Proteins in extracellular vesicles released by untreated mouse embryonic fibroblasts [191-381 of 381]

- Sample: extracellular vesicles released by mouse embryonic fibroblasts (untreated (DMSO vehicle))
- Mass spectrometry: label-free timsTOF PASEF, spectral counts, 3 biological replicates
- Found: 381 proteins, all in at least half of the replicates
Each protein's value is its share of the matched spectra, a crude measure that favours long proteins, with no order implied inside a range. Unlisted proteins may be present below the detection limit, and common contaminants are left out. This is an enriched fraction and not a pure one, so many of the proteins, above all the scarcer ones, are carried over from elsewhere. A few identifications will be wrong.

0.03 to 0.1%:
Abcg2: usual location: cell membrane and apical cell membrane; Actn4: usual location: nucleus and cytoplasm; Actr2: usual location: cytoplasm and cytoskeleton; Ahcy: usual location: cytoplasm and melanosome; Anxa4: usual location: zymogen granule membrane; Ap2a1: usual location: cell membrane and membrane; Arhgdia: usual location: cytoplasm; Arpc1b: usual location: cytoplasm and cytoskeleton; Atp6v1g1: usual location: apical cell membrane; Bgn: usual location: secreted and extracellular space; Bsg: usual location: cell membrane and photoreceptor inner segment; Btf3: usual location: cytoplasm and nucleus; C4b: usual location: secreted and cell surface.
Calu: usual location: endoplasmic reticulum and Golgi; Cand1: usual location: cytoplasm and nucleus; Canx: usual location: endoplasmic reticulum and mitochondrion; Capg: usual location: nucleus and cytoplasm; Capn2: usual location: cytoplasm and cell membrane; Capza1: usual location: cytoplasm and cytoskeleton; Capza2; Cavin1: usual location: membrane and caveola; Ccn2: usual location: secreted and extracellular space; Cdh11: usual location: cell membrane; Cert1: usual location: cytoplasm and Golgi; Chmp2a: usual location: late endosome membrane and cytoplasm; Clic4: usual location: cytoplasm and cytoskeleton.
Cntn1: usual location: cell membrane; Col14a1: usual location: secreted and extracellular space; Cops8: usual location: cytoplasm and nucleus; Cryab: usual location: cytoplasm and cytosol; Cse1l: usual location: cytoplasm and nucleus; Ctnnb1: usual location: cytoplasm and nucleus; Ctsb: usual location: lysosome and melanosome; Ctsl: usual location: lysosome and apical cell membrane; Ctsz: usual location: lysosome; Dkk3: usual location: secreted; Dnajc3: usual location: endoplasmic reticulum; Dpys; Dpysl2: usual location: cytoplasm and cytosol.
Dync1i2: usual location: cytoplasm and cytoskeleton; Eef1g; Efemp1: usual location: secreted and extracellular space; Eif2a; Eif3k: usual location: nucleus and cytoplasm; Eif3m: usual location: cytoplasm; Eif5b: usual location: cytoplasm; Eprs1: usual location: cytoplasm and cytosol; Eva1b: usual location: membrane; Fasn: usual location: cytoplasm and melanosome; Fermt3: usual location: cell projection and podosome; Gdi2: usual location: cytoplasm and membrane; Gnb1.
H1-3: usual location: nucleus and chromosome; Hspa1b: usual location: cytoplasm and cytoskeleton; Hspa9: usual location: mitochondrion and nucleus; Ifitm3: usual location: cell membrane and late endosome membrane; Igf2: usual location: secreted; Igsf8: usual location: cell membrane; Ilk: usual location: cell junction and focal adhesion; Kras: usual location: cell membrane and endomembrane system; Lama4: usual location: secreted and extracellular space; Lamb1: usual location: secreted and extracellular space; Lamtor1: usual location: lysosome and late endosome membrane; Lasp1: usual location: cytoplasm and cell cortex; Ldha: usual location: cytoplasm.
Lmna: usual location: nucleus and nucleoplasm; Loxl1: usual location: secreted and extracellular space; Ltbp2: usual location: secreted and extracellular space; Man2b1: usual location: lysosome; Marcksl1: usual location: cytoplasm and cytoskeleton; Mmp2: usual location: secreted and extracellular space; Mug1: usual location: secreted; Myadm: usual location: membrane; Myof: usual location: cell membrane and nucleus; Ncam1: usual location: cell membrane; Nedd4: usual location: cytoplasm and nucleus; Nucb1: usual location: Golgi and cytoplasm; Olfml2b: usual location: secreted.
P4hb: usual location: endoplasmic reticulum and melanosome; Pcbp1: usual location: nucleus and cytoplasm; Pdlim5: usual location: postsynaptic density and presynapse; Plpp1: usual location: cell membrane and apical cell membrane; Pls3: usual location: cytoplasm; Ppp1r12a: usual location: cytoplasm and cytoskeleton; Prss23: usual location: secreted; Psma5: usual location: cytoplasm and nucleus; Psma6: usual location: cytoplasm and nucleus; Psmb1: usual location: cytoplasm and nucleus; Psmc2: usual location: cytoplasm; Psmd2; Psmd7.
Ptn: usual location: secreted; Pygl: usual location: cytoplasm and cytosol; Rab10: usual location: cytoplasmic vesicle membrane and Golgi; Rab1b: usual location: cytoplasm and membrane; Rab21: usual location: endoplasmic reticulum and Golgi; Rab5c: usual location: cell membrane and early endosome membrane; Rab7a: usual location: cytoplasmic vesicle and phagosome membrane; Ralb: usual location: cell membrane and midbody; Ran: usual location: nucleus and cytoplasm; Rpl12: usual location: cytoplasm; Rpl18: usual location: cytoplasm and cytosol; Rpl22: usual location: cytoplasm; Rpl4: usual location: cytoplasm.
Rps14: usual location: cytoplasm and nucleus; Rras2: usual location: cell membrane and Golgi; Rtn4: usual location: endoplasmic reticulum and cell membrane; Septin2: usual location: cytoplasm and cytoskeleton; Serpinf1: usual location: secreted and melanosome; Slc3a2: usual location: apical cell membrane and cell membrane; Snx3: usual location: early endosome and cytoplasmic vesicle; Srsf2: usual location: nucleus and nucleoplasm; Srsf7: usual location: nucleus and cytoplasm; Stom: usual location: cell membrane and cytoplasm; Sub1: usual location: nucleus; Tagln: usual location: cytoplasm; Tgfb2: usual location: secreted and extracellular space.
Tgfbi: usual location: secreted and extracellular space; Thbs3; Thbs4: usual location: endoplasmic reticulum and sarcoplasmic reticulum; Tkt; Tollip: usual location: cytoplasm and endosome; Tpm1: usual location: cytoplasm and cytoskeleton; Tpm4: usual location: cytoplasm and cytoskeleton; Tpp2: usual location: cytoplasm and nucleus; Treh: usual location: cell membrane; Usp5: usual location: cytoplasm and stress granule; Vnn1: usual location: cell membrane; Wasf2: usual location: cytoplasm and cytoskeleton; Yars1: usual location: cytoplasm and nucleus.
Ywhae: usual location: nucleus and cytoplasm; Ywhah: usual location: cytoplasm; Ywhaq: usual location: cytoplasm; Zyx: usual location: cytoplasm and cytoskeleton.

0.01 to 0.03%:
Ahcyl1: usual location: endoplasmic reticulum and cytoplasm; Ak1: usual location: cytoplasm; Aldh1l1: usual location: cytoplasm and cytosol; Ano6: usual location: cell membrane; Ap3s1: usual location: Golgi and cytoplasmic vesicle membrane; App: usual location: cell membrane and membrane; Arpc2: usual location: cytoplasm and cytoskeleton; Cdc42bpb: usual location: cytoplasm and cell membrane; Cdh13: usual location: cell membrane and cytoplasm; Cndp2: usual location: cytoplasm; Col4a2: usual location: secreted and extracellular space; Coro1c: usual location: cell membrane and cell projection; Ecm1: usual location: secreted and extracellular space; Eif2b5: usual location: cytoplasm and cytosol; Fth1: usual location: cytoplasm and cytoplasmic vesicle.
Hgd; Hnrnpa2b1: usual location: nucleus and nucleoplasm; Hnrnph1: usual location: nucleus and nucleoplasm; Hnrnpu: usual location: nucleus and chromosome; Hyou1: usual location: endoplasmic reticulum; Inhba: usual location: secreted; Itgav: usual location: cell membrane and cell junction; Lama5: usual location: secreted and extracellular space; Lamb2: usual location: secreted and extracellular space; Lgals3bp: usual location: secreted and extracellular space; Macf1: usual location: cytoplasm and cytoskeleton; Pip4k2b: usual location: endoplasmic reticulum and cell membrane; Ptx3: usual location: secreted; Rap1gds1: usual location: cytoplasm and cytosol; Rbm39: usual location: nucleus.
Rhoa: usual location: cell membrane and cytoplasm; Ripk3: usual location: cytoplasm and cytosol; Rpl14: usual location: cytoplasm; Rpl15: usual location: cytoplasm; Rpl19: usual location: cytoplasm; Rpl7: usual location: cytoplasm; Rpl7a: usual location: cytoplasm; Rplp0: usual location: nucleus and cytoplasm; Rps18: usual location: cytoplasm; Rps23: usual location: cytoplasm and cytosol; Rps25: usual location: cytoplasm; Rps3a: usual location: cytoplasm and nucleus; S100a11: usual location: cytoplasm and nucleus; Sart3: usual location: nucleus and nucleoplasm; Sdc4: usual location: membrane and secreted.
Serpinh1: usual location: endoplasmic reticulum; Slc16a1: usual location: cell membrane and basolateral cell membrane; Slc1a4: usual location: membrane and melanosome; Slc1a5: usual location: cell membrane and melanosome; Slc7a5: usual location: apical cell membrane and cell membrane; Supt16h: usual location: nucleus and chromosome; Thbd: usual location: membrane; Ttc21a; Ube2o: usual location: cytoplasm and nucleus; Ube2v1: usual location: nucleus; Ugp2: usual location: cytoplasm; Vps37c: usual location: late endosome membrane.